Canis lupus CTSZ (Cathepsin X) [F1PIF2]

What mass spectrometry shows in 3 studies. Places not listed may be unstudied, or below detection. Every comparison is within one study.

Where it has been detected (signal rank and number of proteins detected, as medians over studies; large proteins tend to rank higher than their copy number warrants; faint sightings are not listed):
- SI-6 cells (Canis lupus familiaris with Influenza A virus)	rank 370 of 1300 (1 study)
- MDCK cells (Canis lupus familiaris with Influenza A virus)	rank 440 of 1300 (1 study)
- endothelial colony-forming cells	rank 1400 of 7200 (1 study)

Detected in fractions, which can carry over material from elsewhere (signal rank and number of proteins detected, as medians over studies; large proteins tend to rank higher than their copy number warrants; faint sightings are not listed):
- dog uterine stromal cells, extracellular vesicles	rank 540 of 2200 (1 study)